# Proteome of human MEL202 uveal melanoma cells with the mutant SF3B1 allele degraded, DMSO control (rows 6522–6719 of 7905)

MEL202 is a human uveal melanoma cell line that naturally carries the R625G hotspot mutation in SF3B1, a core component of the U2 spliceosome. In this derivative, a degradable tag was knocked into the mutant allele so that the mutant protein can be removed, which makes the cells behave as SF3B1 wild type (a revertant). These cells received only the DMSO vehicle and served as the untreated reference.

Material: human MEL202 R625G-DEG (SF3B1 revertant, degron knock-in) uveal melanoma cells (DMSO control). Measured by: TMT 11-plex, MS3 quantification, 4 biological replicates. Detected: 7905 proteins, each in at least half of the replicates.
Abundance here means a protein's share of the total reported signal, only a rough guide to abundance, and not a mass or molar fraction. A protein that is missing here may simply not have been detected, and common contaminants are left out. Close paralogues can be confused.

• SFT2D2 Vesicle transport protein SFT2B — 11 ppm
• SLC25A16 Solute carrier family 25 member 16 — 11 ppm
• DCAF6 DDB1- and CUL4-associated factor 6 — 11 ppm
• RAD51C DNA repair protein RAD51 homolog 3 — 11 ppm
• ARHGEF16 Rho guanine nucleotide exchange factor 16 — 11 ppm
• ZMIZ2 Zinc finger MIZ domain-containing protein 2 — 11 ppm
• HACL1 2-hydroxyacyl-CoA lyase 1 — 11 ppm
• RBL2 Retinoblastoma-like protein 2 — 11 ppm
• PRMT6 Protein arginine N-methyltransferase 6 — 11 ppm
• ASF1A Histone chaperone ASF1A — 11 ppm
• NUBP2 Cytosolic Fe-S cluster assembly factor NUBP2 — 11 ppm
• PRXL2B Prostamide/prostaglandin F synthase — 11 ppm
• RFWD3 E3 ubiquitin-protein ligase RFWD3 — 11 ppm
• RHPN2 Rhophilin-2 — 11 ppm
• LPCAT4 Lysophospholipid acyltransferase LPCAT4 — 11 ppm
• TMEM11 Transmembrane protein 11, mitochondrial — 11 ppm
• UPF3A Regulator of nonsense transcripts 3A — 11 ppm
• USP35 Ubiquitin carboxyl-terminal hydrolase 35 — 11 ppm
• NAA38 N-alpha-acetyltransferase 38, NatC auxiliary subunit — 11 ppm
• PLEKHA8 Pleckstrin homology domain-containing family A member 8 — 11 ppm
• CDCA5 Sororin — 11 ppm
• JAK1 Tyrosine-protein kinase JAK1 — 11 ppm
• MYO9A Unconventional myosin-IXa — 11 ppm
• GNG4 Guanine nucleotide-binding protein G(I)/G(S)/G(O) subunit gamma-4 — 11 ppm
• E4F1 Transcription factor E4F1 — 11 ppm
• CIB1 Calcium and integrin-binding protein 1 — 11 ppm
• SGPP1 Sphingosine-1-phosphate phosphatase 1 — 11 ppm
• FKRP Ribitol 5-phosphate transferase FKRP — 11 ppm
• PACC1 Proton-activated chloride channel — 11 ppm
• DPYSL5 Dihydropyrimidinase-related protein 5 — 11 ppm
• TMEM106C Transmembrane protein 106C — 11 ppm
• ZBED5 Zinc finger BED domain-containing protein 5 — 11 ppm
• PCYOX1L Prenylcysteine oxidase 1-like — 11 ppm
• ARHGEF18 Rho guanine nucleotide exchange factor 18 — 11 ppm
• TCEAL8 Transcription elongation factor A protein-like 8 — 11 ppm
• BTBD1 BTB/POZ domain-containing protein 1 — 11 ppm
• PNMA2 Paraneoplastic antigen Ma2 — 11 ppm
• RNF168 E3 ubiquitin-protein ligase RNF168 — 11 ppm
• CEP295 Centrosomal protein of 295 kDa — 11 ppm
• B4GALT3 Beta-1,4-galactosyltransferase 3 — 11 ppm
• ZFP36L2 mRNA decay activator protein ZFP36L2 — 11 ppm
• GNAO1 Guanine nucleotide-binding protein G(o) subunit alpha — 11 ppm
• PGS1 CDP-diacylglycerol--glycerol-3-phosphate 3-phosphatidyltransferase, mitochondrial — 11 ppm
• DNA2 DNA replication ATP-dependent helicase/nuclease DNA2 — 11 ppm
• CCSAP Centriole, cilia and spindle-associated protein — 11 ppm
• LYSMD3 LysM and putative peptidoglycan-binding domain-containing protein 3 — 11 ppm
• STK35 Serine/threonine-protein kinase 35 — 11 ppm
• IQCE IQ domain-containing protein E — 11 ppm
• FAM234B Protein FAM234B — 11 ppm
• DNAH9 Dynein axonemal heavy chain 9 — 11 ppm
• CASP8AP2 CASP8-associated protein 2 — 11 ppm
• POLI DNA polymerase iota — 11 ppm
• FSD1 Fibronectin type III and SPRY domain-containing protein 1 — 11 ppm
• SFXN2 Sideroflexin-2 — 11 ppm
• RSAD1 Radical S-adenosyl methionine domain-containing protein 1, mitochondrial — 11 ppm
• CRTC1 CREB-regulated transcription coactivator 1 — 11 ppm
• NCOA3 Nuclear receptor coactivator 3 — 11 ppm
• ELK1 ETS domain-containing protein Elk-1 — 11 ppm
• TMBIM1 Protein lifeguard 3 — 11 ppm
• FAM171A2 Protein FAM171A2 — 11 ppm
• DPY30 Protein dpy-30 homolog — 11 ppm
• ZNF275 Zinc finger protein 275 — 11 ppm
• RGPD1 RANBP2-like and GRIP domain-containing protein 1 — 11 ppm
• FBXW5 F-box/WD repeat-containing protein 5 — 11 ppm
• CAMKV CaM kinase-like vesicle-associated protein — 11 ppm
• DLX6 Homeobox protein DLX-6 — 11 ppm
• NFIA Nuclear factor 1 A-type — 11 ppm
• PAM Peptidyl-glycine alpha-amidating monooxygenase — 11 ppm
• FANCB Fanconi anemia group B protein — 11 ppm
• MT-ND1 NADH-ubiquinone oxidoreductase chain 1 — 11 ppm
• SLC23A2 Solute carrier family 23 member 2 — 11 ppm
• MMACHC Cyanocobalamin reductase / alkylcobalamin dealkylase — 11 ppm
• NR2C1 Nuclear receptor subfamily 2 group C member 1 — 11 ppm
• NFATC4 Nuclear factor of activated T-cells, cytoplasmic 4 — 11 ppm
• UGCG Ceramide glucosyltransferase — 11 ppm
• TTYH3 Protein tweety homolog 3 — 11 ppm
• CERS1 Ceramide synthase 1 — 11 ppm
• CCDC97 Coiled-coil domain-containing protein 97 — 11 ppm
• GALNT11 Polypeptide N-acetylgalactosaminyltransferase 11 — 11 ppm
• BAHCC1 BAH and coiled-coil domain-containing protein 1 — 11 ppm
• LOXL2 Lysyl oxidase homolog 2 — 11 ppm
• SP140L Nuclear body protein SP140-like protein — 11 ppm
• H3BTX0 PAXIP1-associated glutamate-rich protein 1 — 11 ppm
• ACTBL2 Beta-actin-like protein 2 — 11 ppm
• C1orf50 Uncharacterized protein C1orf50 — 11 ppm
• GFER FAD-linked sulfhydryl oxidase ALR — 11 ppm
• ID4 DNA-binding protein inhibitor ID-4 — 11 ppm
• GON4L GON-4-like protein — 11 ppm
• CKS1B Cyclin-dependent kinases regulatory subunit 1 — 11 ppm
• SNTA1 Alpha-1-syntrophin — 11 ppm
• POLK DNA polymerase kappa — 11 ppm
• FAM13A Protein FAM13A — 11 ppm
• TNFRSF10B Tumor necrosis factor receptor superfamily member 10B — 11 ppm
• CRELD1 Protein disulfide isomerase CRELD1 — 11 ppm
• DTX3L E3 ubiquitin-protein ligase DTX3L — 10 ppm
• SLX4IP Protein SLX4IP — 10 ppm
• LSAMP Limbic system-associated membrane protein — 10 ppm
• MAFF Transcription factor MafF — 10 ppm
• SS18L2 SS18-like protein 2 — 10 ppm
• LGMN Legumain — 10 ppm
• XRCC3 DNA repair protein XRCC3 — 10 ppm
• SNAI2 Zinc finger protein SNAI2 — 10 ppm
• RTEL1-TNFRSF6B Regulator of telomere elongation helicase 1 — 10 ppm
• PIMREG Protein PIMREG — 10 ppm
• TOR3A Torsin-3A — 10 ppm
• TSPOAP1 Peripheral-type benzodiazepine receptor-associated protein 1 — 10 ppm
• CCDC117 Coiled-coil domain-containing protein 117 — 10 ppm
• OPA3 Optic atrophy 3 protein — 10 ppm
• EXOC6 Exocyst complex component 6 — 10 ppm
• PRELID1 PRELI domain-containing protein 1, mitochondrial — 10 ppm
• SNRK SNF-related serine/threonine-protein kinase — 10 ppm
• AUTS2 Autism susceptibility gene 2 protein — 10 ppm
• ITM2B Integral membrane protein 2B — 10 ppm
• PDE3B cGMP-inhibited 3',5'-cyclic phosphodiesterase 3B — 10 ppm
• DMD Dystrophin — 10 ppm
• GPN2 GPN-loop GTPase 2 — 10 ppm
• C2orf76 UPF0538 protein C2orf76 — 10 ppm
• SH3BGRL3 SH3 domain-binding glutamic acid-rich-like protein 3 — 10 ppm
• SEC14L3 SEC14-like protein 3 — 10 ppm
• ARHGAP31 Rho GTPase-activating protein 31 — 10 ppm
• ACP5 Tartrate-resistant acid phosphatase type 5 — 10 ppm
• SDR39U1 Epimerase family protein SDR39U1 — 10 ppm
• PWWP3A PWWP domain-containing DNA repair factor 3A — 10 ppm
• TRIM4 E3 ubiquitin-protein ligase TRIM4 — 10 ppm
• FAM193A Protein FAM193A — 10 ppm
• ZFHX3 Zinc finger homeobox protein 3 — 10 ppm
• FOSL2 Fos-related antigen 2 — 10 ppm
• NLRX1 NLR family member X1 — 10 ppm
• PDCD2 Programmed cell death protein 2 — 10 ppm
• KIAA0930 Uncharacterized protein KIAA0930 — 10 ppm
• GMFG Glia maturation factor gamma — 10 ppm
• SEMA5A Semaphorin-5A — 10 ppm
• FZR1 Fizzy-related protein homolog — 10 ppm
• SLC25A26 Mitochondrial S-adenosylmethionine carrier protein — 10 ppm
• EPC2 Enhancer of polycomb homolog 2 — 10 ppm
• FBXL4 F-box/LRR-repeat protein 4 — 10 ppm
• TXNDC16 Thioredoxin domain-containing protein 16 — 10 ppm
• MLF2 Myeloid leukemia factor 2 — 10 ppm
• DENND5B DENN domain-containing protein 5B — 10 ppm
• CASP7 Caspase-7 — 10 ppm
• ZNF595 Zinc finger protein 595 — 10 ppm
• PTTG1IP Pituitary tumor-transforming gene 1 protein-interacting protein — 10 ppm
• GJA1 Gap junction alpha-1 protein — 10 ppm
• LIMK1 LIM domain kinase 1 — 10 ppm
• SLC18B1 MFS-type transporter SLC18B1 — 9.9 ppm
• RPE Ribulose-phosphate 3-epimerase — 9.9 ppm
• GET1 Guided entry of tail-anchored proteins factor 1 — 9.9 ppm
• PRR12 Proline-rich protein 12 — 9.9 ppm
• AJUBA LIM domain-containing protein ajuba — 9.9 ppm
• RAD54L DNA repair and recombination protein RAD54-like — 9.9 ppm
• NAPB Beta-soluble NSF attachment protein — 9.9 ppm
• ZFP36L1 mRNA decay activator protein ZFP36L1 — 9.9 ppm
• CHST6 Carbohydrate sulfotransferase 6 — 9.8 ppm
• MCM8 DNA helicase MCM8 — 9.8 ppm
• PPP2R3C Serine/threonine-protein phosphatase 2A regulatory subunit B'' subunit gamma — 9.8 ppm
• SUCO SUN domain-containing ossification factor — 9.8 ppm
• PCBP4 Poly(rC)-binding protein 4 — 9.8 ppm
• BAK1 Bcl-2 homologous antagonist/killer — 9.8 ppm
• AGRN Agrin — 9.8 ppm
• CAPN15 Calpain-15 — 9.8 ppm
• BMF Bcl-2-modifying factor — 9.8 ppm
• GANC Neutral alpha-glucosidase C — 9.8 ppm
• ZNF185 Zinc finger protein 185 — 9.8 ppm
• MYO1F Unconventional myosin-If — 9.8 ppm
• TPST1 Protein-tyrosine sulfotransferase 1 — 9.7 ppm
• TCEAL3 Transcription elongation factor A protein-like 3 — 9.7 ppm
• LMTK2 Serine/threonine-protein kinase LMTK2 — 9.7 ppm
• RHOF Rho-related GTP-binding protein RhoF — 9.7 ppm
• WASF1 Actin-binding protein WASF1 — 9.7 ppm
• MICU3 Calcium uptake protein 3, mitochondrial — 9.7 ppm
• NAT14 Probable N-acetyltransferase 14 — 9.7 ppm
• ZNF518A Zinc finger protein 518A — 9.7 ppm
• CHFR E3 ubiquitin-protein ligase CHFR — 9.7 ppm
• TBCCD1 TBCC domain-containing protein 1 — 9.7 ppm
• TRIM44 Tripartite motif-containing protein 44 — 9.7 ppm
• TMUB2 Transmembrane and ubiquitin-like domain-containing protein 2 — 9.7 ppm
• CIAO3 Cytosolic iron-sulfur assembly component 3 — 9.7 ppm
• POP5 Ribonuclease P/MRP protein subunit POP5 — 9.6 ppm
• ADRB2 Beta-2 adrenergic receptor — 9.6 ppm
• COMP Cartilage oligomeric matrix protein — 9.6 ppm
• SHPRH E3 ubiquitin-protein ligase SHPRH — 9.6 ppm
• TAF11 Transcription initiation factor TFIID subunit 11 — 9.6 ppm
• INSR Insulin receptor — 9.6 ppm
• NR2C2 Nuclear receptor subfamily 2 group C member 2 — 9.6 ppm
• FASTKD3 FAST kinase domain-containing protein 3, mitochondrial — 9.6 ppm
• ARSD Arylsulfatase D — 9.6 ppm
• FBXL19 F-box/LRR-repeat protein 19 — 9.6 ppm
• HSPB7 Heat shock protein beta-7 — 9.6 ppm
• PDSS2 All trans-polyprenyl-diphosphate synthase PDSS2 — 9.6 ppm
• PIP4K2B Phosphatidylinositol 5-phosphate 4-kinase type-2 beta — 9.5 ppm
• COA5 Cytochrome c oxidase assembly factor 5 — 9.5 ppm
• POLR2M DNA-directed RNA polymerase II subunit GRINL1A — 9.5 ppm
• MIER3 Mesoderm induction early response protein 3 — 9.5 ppm
• NCR3LG1 Natural cytotoxicity triggering receptor 3 ligand 1 — 9.5 ppm
• AMD1 S-adenosylmethionine decarboxylase proenzyme — 9.5 ppm
• TAF3 Transcription initiation factor TFIID subunit 3 — 9.5 ppm
• TRMT12 tRNA wybutosine-synthesizing protein 2 homolog — 9.5 ppm
• CORO2A Coronin-2A — 9.4 ppm